**Urine metabolites of gnotobiotic Swiss Webster mice colonized with a six-member defined gut community versus germ-free mice**

Germ-free male Swiss Webster mice were colonized by gavage with six human gut bacteria: Bacteroides thetaiotaomicron, Clostridium sporogenes, Edwardsiella tarda, Collinsella aerofaciens, Eubacterium rectale and Parabacteroides distasonis. Four weeks later their urine was compared with that of germ-free mice by reversed-phase LC-MS in negative mode, with compounds assigned against a library of authentic standards. Many microbial products are absorbed from the gut, modified by the host liver, and excreted in urine.

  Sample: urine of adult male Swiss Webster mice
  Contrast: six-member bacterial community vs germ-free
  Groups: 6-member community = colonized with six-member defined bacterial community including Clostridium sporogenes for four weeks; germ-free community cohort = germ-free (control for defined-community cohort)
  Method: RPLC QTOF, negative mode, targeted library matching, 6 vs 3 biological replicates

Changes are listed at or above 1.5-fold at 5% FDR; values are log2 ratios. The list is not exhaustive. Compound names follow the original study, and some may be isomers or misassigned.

Of 73 compounds tested, 17 were higher and 16 lower in “6-member community” than in “germ-free community cohort”.

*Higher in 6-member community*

| name | log2 fold change | q |
| --- | --- | --- |
| Indoxyl sulfate | +9.2 | 6e-11 |
| Cinnamoylglycine | +5.7 | 5e-08 |
| 3-Phenylpropionylglycine | +5.3 | 3e-09 |
| 4-Hydroxyproline or 5-Aminolevulinic acid | +4.8 | 4e-08 |
| Hippuric acid | +4.0 | 6e-09 |
| Xanthine | +3.2 | 0.008 |
| Pyruvic acid | +1.9 | 0.01 |
| Malic acid | +1.8 | 0.0005 |
| Glutamic acid | +1.8 | 0.002 |
| Citric acid or Isocitric acid | +1.6 | 0.006 |
| Methylmalonic acid or Succinic acid | +1.4 | 0.008 |
| 3-Phenyllactic acid | +1.2 | 0.01 |
| 2-Hydroxy-3-methylpentanoic acid or 2-Hydroxy-4-methylpentanoic acid | +1.0 | 0.008 |
| Hydroxyphenyllactic acid | +1.0 | 0.02 |
| 2-Oxoglutaric acid | +0.9 | 0.02 |
| Aconitic acid | +0.6 | 0.01 |
| Methylmaleic acid or Itaconic acid | +0.6 | 0.01 |

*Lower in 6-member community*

| compound | log2 fold change | q |
| --- | --- | --- |
| Homovanillic acid sulfate | -1.8 | 0.02 |
| Methyl beta-galactoside | -1.6 | 4e-05 |
| N-Acetylglutamine | -1.5 | 0.001 |
| Orotic acid | -1.2 | 0.005 |
| Uracil | -1.1 | 0.0005 |
| Linoleic acid | -1.0 | 0.02 |
| beta-Alanine | -1.0 | 0.02 |
| Galactitol or Mannitol | -0.9 | 0.0004 |
| Uric acid | -0.8 | 0.006 |
| Isovalerylglycine | -0.8 | 0.006 |
| Ascorbic acid or Glucuronolactone | -0.8 | 0.01 |
| Arabinose | -0.8 | 0.0008 |
| Kynurenic acid | -0.8 | 0.01 |
| Hexose | -0.7 | 0.01 |
| 6-Hydroxynicotinic acid | -0.7 | 0.001 |
| Isethionic acid | -0.6 | 0.04 |

Indoxyl sulfate rises most steeply; the host forms it by oxidizing and sulfating indole, which bacteria release from tryptophan. The glycine conjugates 3-phenylpropionylglycine, cinnamoylglycine and hippuric acid also rise strongly, reflecting bacterial reduction of dietary and aromatic amino acid precursors such as phenylalanine, a pathway well described for Clostridium sporogenes.